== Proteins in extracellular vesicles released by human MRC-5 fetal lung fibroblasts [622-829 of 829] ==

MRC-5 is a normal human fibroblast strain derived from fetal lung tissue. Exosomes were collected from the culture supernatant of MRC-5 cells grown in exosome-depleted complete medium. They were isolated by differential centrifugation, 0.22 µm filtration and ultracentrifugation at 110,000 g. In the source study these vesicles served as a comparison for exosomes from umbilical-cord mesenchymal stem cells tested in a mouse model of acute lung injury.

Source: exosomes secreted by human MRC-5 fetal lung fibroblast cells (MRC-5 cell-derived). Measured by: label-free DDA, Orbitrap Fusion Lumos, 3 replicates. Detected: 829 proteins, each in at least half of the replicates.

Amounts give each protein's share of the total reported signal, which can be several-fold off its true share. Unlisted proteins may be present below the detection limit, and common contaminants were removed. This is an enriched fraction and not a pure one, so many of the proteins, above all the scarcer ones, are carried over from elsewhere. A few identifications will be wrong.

Gene	Protein	Share (ppm)	Known location
PROS1	Vitamin K-dependent protein S	47	secreted
SDHA	Succinate dehydrogenase [ubiquinone] flavoprotein subunit, mitochondrial	47	mitochondrion
ACAA1	3-ketoacyl-CoA thiolase, peroxisomal	47	peroxisome
AP2B1	AP-2 complex subunit beta	46	cell membrane and membrane
NONO	Non-POU domain-containing octamer-binding protein	46	nucleus and nucleolus
GSTA1	Glutathione S-transferase A1	45	cytoplasm
CNP	2',3'-cyclic-nucleotide 3'-phosphodiesterase	45	membrane and melanosome
IMMT	MICOS complex subunit MIC60	45	mitochondrion
FZD2	Frizzled-2	45	membrane and cell membrane
RDX	Radixin	45	cell membrane and cytoplasm
ALDH7A1	Alpha-aminoadipic semialdehyde dehydrogenase	45	cytoplasm and cytosol
CD82	CD82 antigen	44	cell membrane and cytoplasmic vesicle
DLD	Dihydrolipoyl dehydrogenase, mitochondrial	44	mitochondrion and nucleus
AP2M1	AP-2 complex subunit mu	43	cell membrane and membrane
RAB34	Ras-related protein Rab-34	43	cytoplasm and Golgi
GNB4	Guanine nucleotide-binding protein subunit beta-4	43	
HAL	Histidine ammonia-lyase	42	
GLUL	Glutamine synthetase	42	cytoplasm and cytosol
VAMP3	Vesicle-associated membrane protein 3	42	early endosome membrane and recycling endosome membrane
HTRA1	Serine protease HTRA1	41	cell membrane and secreted
RPL38	Large ribosomal subunit protein eL38	41	cytoplasm
CCT2	T-complex protein 1 subunit beta	41	cytoplasm
CPN1	Carboxypeptidase N catalytic chain	41	secreted and extracellular space
AK2	Adenylate kinase 2, mitochondrial	41	mitochondrion
ICAM1	Intercellular adhesion molecule 1	41	membrane
YES1	Tyrosine-protein kinase Yes	40	cell membrane and cytoplasm
SAR1B	Small COPII coat GTPase SAR1B	40	endoplasmic reticulum and Golgi
PSMA7	Proteasome subunit alpha type-7	40	cytoplasm and nucleus
HLA-A	HLA class I histocompatibility antigen, A alpha chain	40	cell membrane and endoplasmic reticulum
CTSB	Cathepsin B	40	lysosome and melanosome
RPL5	Large ribosomal subunit protein uL18	39	cytoplasm and nucleus
CCDC80	Coiled-coil domain-containing protein 80	39	secreted and extracellular space
ADAMTS13	A disintegrin and metalloproteinase with thrombospondin motifs 13	38	secreted
SDHB	Succinate dehydrogenase [ubiquinone] iron-sulfur subunit, mitochondrial	38	mitochondrion
COL5A2	Collagen alpha-2(V) chain	38	secreted and extracellular space
BCHE	Cholinesterase	38	secreted
PSMA2	Proteasome subunit alpha type-2	37	cytoplasm and nucleus
ORM2	Alpha-1-acid glycoprotein 2	37	secreted
RPL9	Large ribosomal subunit protein uL6	37	cytoplasm
PSMA3	Proteasome subunit alpha type-3	37	cytoplasm and nucleus
HNRNPU	Heterogeneous nuclear ribonucleoprotein U	35	nucleus and chromosome
CTBS	Di-N-acetylchitobiase	35	lysosome
GALK1	Galactokinase	35	
AP2A1	AP-2 complex subunit alpha-1	35	cell membrane and membrane
TMED2	Transmembrane emp24 domain-containing protein 2	35	cytoplasmic vesicle membrane and cytoplasmic vesicle
RPS24	Small ribosomal subunit protein eS24	35	cytoplasm and nucleus
STARD10	START domain-containing protein 10	35	cell projection and cilium
TXN	Thioredoxin	35	nucleus and cytoplasm
C1R	Complement C1r subcomponent	34	secreted and cell surface
TCP1	T-complex protein 1 subunit alpha	34	cytoplasm and cytosol
RPL24	Large ribosomal subunit protein eL24	33	cytoplasm
PTGDS	Prostaglandin-H2 D-isomerase	33	rough endoplasmic reticulum and nucleus
PSMA6	Proteasome subunit alpha type-6	33	cytoplasm and nucleus
EHD3	EH domain-containing protein 3	33	recycling endosome membrane and cell membrane
RHOG	Rho-related GTP-binding protein RhoG	32	cell membrane
UGT2B17	UDP-glucuronosyltransferase 2B17	32	endoplasmic reticulum
RPS28	Small ribosomal subunit protein eS28	31	cytoplasm and cytosol
NCSTN	Nicastrin	31	membrane and cytoplasmic vesicle membrane
RPS27L	Ribosomal protein eS27-like	31	
VCAN	Versican core protein	31	secreted and extracellular space
PCBP1	Poly(rC)-binding protein 1	31	nucleus and cytoplasm
EHD4	EH domain-containing protein 4	31	early endosome membrane and recycling endosome membrane
ADAM10	Disintegrin and metalloproteinase domain-containing protein 10	31	cell membrane and Golgi
CCT4	T-complex protein 1 subunit delta	31	cytoplasm and melanosome
KPNB1	Importin subunit beta-1	30	cytoplasm and nucleus
RPS26	Small ribosomal subunit protein eS26	29	cytoplasm and cytosol
SLC25A20	Mitochondrial carnitine/acylcarnitine carrier protein	29	mitochondrion
PDHB	Pyruvate dehydrogenase E1 component subunit beta, mitochondrial	29	mitochondrion
TPBG	Trophoblast glycoprotein	29	cell membrane
SRSF3	Serine/arginine-rich splicing factor 3	28	nucleus and cytoplasm
NAP1L1	Nucleosome assembly protein 1-like 1	28	nucleus and melanosome
TMED9	Transmembrane emp24 domain-containing protein 9	28	endoplasmic reticulum and Golgi
DDAH1	N(G),N(G)-dimethylarginine dimethylaminohydrolase 1	27	
UGDH	UDP-glucose 6-dehydrogenase	27	
TGM2	Protein-glutamine gamma-glutamyltransferase 2	27	cytoplasm and cytosol
SLC7A2	Cationic amino acid transporter 2	27	cell membrane
GGH	Gamma-glutamyl hydrolase	27	secreted and extracellular space
SLC2A3	Solute carrier family 2, facilitated glucose transporter member 3	26	cell membrane and perikaryon
SEC23A	Protein transport protein Sec23A	26	cytoplasmic vesicle and copii-coated vesicle membrane
TUBA1A	Tubulin alpha-1A chain	26	cytoplasm and cytoskeleton
SLC39A14	Metal cation symporter ZIP14	26	cell membrane and apical cell membrane
PSMD3	26S proteasome non-ATPase regulatory subunit 3	26	
CAPZA1	F-actin-capping protein subunit alpha-1	26	cytoplasm and cytoskeleton
TSPAN9	Tetraspanin-9	25	membrane
PCBP2	Poly(rC)-binding protein 2	25	nucleus and cytoplasm
SUCLG2	Succinate--CoA ligase [GDP-forming] subunit beta, mitochondrial	25	mitochondrion
TXNDC5	Thioredoxin domain-containing protein 5	25	endoplasmic reticulum
CAPNS1	Calpain small subunit 1	24	cytoplasm and cell membrane
TINAGL1	Tubulointerstitial nephritis antigen-like	24	secreted
ATIC	Bifunctional purine biosynthesis protein ATIC	23	cytoplasm and cytosol
SLC38A5	Sodium-coupled neutral amino acid transporter 5	23	cell membrane
STIP1	Stress-induced-phosphoprotein 1	23	cytoplasm and nucleus
PRDX5	Peroxiredoxin-5, mitochondrial	23	mitochondrion and cytoplasm
SLC1A4	Neutral amino acid transporter A	23	membrane and melanosome
EHHADH	Peroxisomal bifunctional enzyme	23	peroxisome
PSMD7	26S proteasome non-ATPase regulatory subunit 7	23	
MEAK7	MTOR-associated protein MEAK7	22	membrane and cytoplasm
MTTP	Microsomal triglyceride transfer protein large subunit	22	endoplasmic reticulum and Golgi
STXBP3	Syntaxin-binding protein 3	22	cytoplasm and cytosol
H2BC13	Histone H2B type 1-L	22	nucleus and chromosome
SEC11A	Signal peptidase complex catalytic subunit SEC11A	22	endoplasmic reticulum
MATN2	Matrilin-2	22	secreted
GPLD1	Phosphatidylinositol-glycan-specific phospholipase D	22	secreted
NTN4	Netrin-4	22	secreted and extracellular space
PSMB5	Proteasome subunit beta type-5	22	cytoplasm and nucleus
TUBB6	Tubulin beta-6 chain	21	cytoplasm and cytoskeleton
HSP90AB4P	Putative heat shock protein HSP 90-beta 4	21	cytoplasm
SLC52A2	Solute carrier family 52, riboflavin transporter, member 2	21	cell membrane
MTHFD1	C-1-tetrahydrofolate synthase, cytoplasmic	21	cytoplasm
HNRNPC	Heterogeneous nuclear ribonucleoproteins C1/C2	21	nucleus
NAP1L4	Nucleosome assembly protein 1-like 4	21	nucleus and cytoplasm
HYOU1	Hypoxia up-regulated protein 1	21	endoplasmic reticulum
RAD23B	UV excision repair protein RAD23 homolog B	20	nucleus and cytoplasm
CHDH	Choline dehydrogenase, mitochondrial	20	mitochondrion
GOT1	Aspartate aminotransferase, cytoplasmic	20	cytoplasm
PSMD12	26S proteasome non-ATPase regulatory subunit 12	20	
GPC6	Glypican-6	20	cell membrane and secreted
CDH11	Cadherin-11	19	cell membrane
CNTN1	Contactin-1	19	cell membrane
VPS29	Vacuolar protein sorting-associated protein 29	18	cytoplasm and membrane
PSMD6	26S proteasome non-ATPase regulatory subunit 6	18	
SHMT2	Serine hydroxymethyltransferase, mitochondrial	18	mitochondrion and cytoplasm
ARCN1	Coatomer subunit delta	17	cytoplasm and Golgi
HSD17B6	17-beta-hydroxysteroid dehydrogenase type 6	17	microsome membrane and early endosome membrane
LAP3	Cytosol aminopeptidase	17	cytoplasm
SPON2	Spondin-2	17	secreted and extracellular space
CAPN2	Calpain-2 catalytic subunit	17	cytoplasm and cell membrane
CCT7	T-complex protein 1 subunit eta	17	cytoplasm
ARPC3	Actin-related protein 2/3 complex subunit 3	17	cytoplasm and cytoskeleton
WARS1	Tryptophan--tRNA ligase, cytoplasmic	16	cytoplasm
PSMB3	Proteasome subunit beta type-3	16	cytoplasm and nucleus
GCLC	Glutamate--cysteine ligase catalytic subunit	16	
PNP	Purine nucleoside phosphorylase	16	cytoplasm
SERPINA3	Alpha-1-antichymotrypsin	16	secreted
PI16	Peptidase inhibitor 16	16	secreted
UGT2B4	UDP-glucuronosyltransferase 2B4	16	endoplasmic reticulum
CAPZA2	F-actin-capping protein subunit alpha-2	16	
DPYSL2	Dihydropyrimidinase-related protein 2	15	cytoplasm and cytosol
RP2	Protein XRP2	15	cell membrane and cell projection
CD14	Monocyte differentiation antigen CD14	15	cell membrane and secreted
RPS5	Small ribosomal subunit protein uS7	15	cytoplasm and nucleus
PCYOX1	Prenylcysteine oxidase 1	15	lysosome
IGFALS	Insulin-like growth factor-binding protein complex acid labile subunit	15	secreted and extracellular space
PDGFRA	Platelet-derived growth factor receptor alpha	15	cell membrane and cell projection
SLC25A1	Tricarboxylate transport protein, mitochondrial	15	mitochondrion
GOLGA7	Golgin subfamily A member 7	14	Golgi
SDC4	Syndecan-4	14	membrane and secreted
SLC44A1	Choline transporter-like protein 1	14	cell membrane and mitochondrion
IDH3A	Isocitrate dehydrogenase [NAD] subunit alpha, mitochondrial	14	mitochondrion
GIPC1	PDZ domain-containing protein GIPC1	14	cytoplasm and membrane
COX5A	Cytochrome c oxidase subunit 5A, mitochondrial	14	mitochondrion
PSMD2	26S proteasome non-ATPase regulatory subunit 2	14	
NUTF2	Nuclear transport factor 2	14	cytoplasm and cytosol
RCN3	Reticulocalbin-3	14	endoplasmic reticulum
HP1BP3	Heterochromatin protein 1-binding protein 3	14	nucleus and chromosome
VPS35	Vacuolar protein sorting-associated protein 35	13	cytoplasm and membrane
PHGDH	D-3-phosphoglycerate dehydrogenase	13	
GSTM2	Glutathione S-transferase Mu 2	13	cytoplasm
MYL12B	Myosin regulatory light chain 12B	12	
PARP4	Protein mono-ADP-ribosyltransferase PARP4	12	cytoplasm and nucleus
ITGB5	Integrin beta-5	12	cell membrane
TENM3	Teneurin-3	12	cell membrane and cell projection
HNRNPA1L2	Heterogeneous nuclear ribonucleoprotein A1-like 2	11	nucleus and cytoplasm
LIMS1	LIM and senescent cell antigen-like-containing domain protein 1	11	cell junction and focal adhesion
HACD3	Very-long-chain (3R)-3-hydroxyacyl-CoA dehydratase 3	11	endoplasmic reticulum
COPB2	Coatomer subunit beta'	11	cytoplasm and cytosol
PSMC6	26S proteasome regulatory subunit 10B	11	cytoplasm and nucleus
SEPTIN2	Septin-2	11	cytoplasm and cytoskeleton
SLC27A2	Long-chain fatty acid transport protein 2	11	endoplasmic reticulum and peroxisome
ENO3	Beta-enolase	11	cytoplasm
DNAJC5	DnaJ homolog subfamily C member 5	11	cytoplasm and cytosol
TMEM43	Transmembrane protein 43	10	endoplasmic reticulum and nucleus
ACAT1	Acetyl-CoA acetyltransferase, mitochondrial	10	mitochondrion
CADM1	Cell adhesion molecule 1	10	cell membrane and synapse
EPRS1	Bifunctional glutamate/proline--tRNA ligase	10	cytoplasm and cytosol
IL6ST	Interleukin-6 receptor subunit beta	10	cell membrane and secreted
IPO5	Importin-5	9.5	cytoplasm and nucleus
B4GALT1	Beta-1,4-galactosyltransferase 1	9.2	Golgi and cell membrane
RANGAP1	Ran GTPase-activating protein 1	9.2	cytoplasm and nucleus
HNRNPM	Heterogeneous nuclear ribonucleoprotein M	9.1	nucleus and nucleolus
CTSC	Dipeptidyl peptidase 1	8.8	lysosome
SH3BP4	SH3 domain-binding protein 4	8.7	membrane and clathrin-coated pit
HNRNPH1	Heterogeneous nuclear ribonucleoprotein H	8.4	nucleus and nucleoplasm
TIMP3	Metalloproteinase inhibitor 3	8.3	secreted and extracellular space
PSMD11	26S proteasome non-ATPase regulatory subunit 11	8.3	nucleus and cytoplasm
FMNL3	Formin-like protein 3	8.3	cytoplasm and cell membrane
HADH	Hydroxyacyl-coenzyme A dehydrogenase, mitochondrial	8.1	mitochondrion
SPCS3	Signal peptidase complex subunit 3	8	endoplasmic reticulum
SEPTIN7	Septin-7	7.9	cytoplasm and chromosome
HDLBP	Vigilin	7.8	cytoplasm and nucleus
NUCB2	Nucleobindin-2	7.7	Golgi and membrane
IQGAP1	Ras GTPase-activating-like protein IQGAP1	7	cell membrane and nucleus
ENPP2	Autotaxin	7	secreted
PEF1	Peflin	6.8	cytoplasm and endoplasmic reticulum
ADGRE5	Adhesion G protein-coupled receptor E5	6.6	cell membrane and secreted
SAR1A	Small COPII coat GTPase SAR1A	6.3	endoplasmic reticulum and Golgi
CLMP	CXADR-like membrane protein	6.2	cell junction and tight junction
PLXDC2	Plexin domain-containing protein 2	6.1	membrane
RAB6D	Ras-related protein Rab-6D	5.9	
VASP	Vasodilator-stimulated phosphoprotein	5.8	cytoplasm and cytoskeleton
PSAT1	Phosphoserine aminotransferase	5.8	
OLA1	Obg-like ATPase 1	5.7	cytoplasm and nucleus
CSNK2A1	Casein kinase II subunit alpha	5.6	nucleus
PAICS	Bifunctional phosphoribosylaminoimidazole carboxylase/phosphoribosylaminoimidazole succinocarboxamide synthetase	5.3	
SERPINE2	Glia-derived nexin	4.3	secreted and extracellular space
TRPA1	Transient receptor potential cation channel subfamily A member 1	3.6	cell membrane
SAA4	Serum amyloid A-4 protein	2.2	secreted
WASF2	Actin-binding protein WASF2	0.95	cytoplasm and cytoskeleton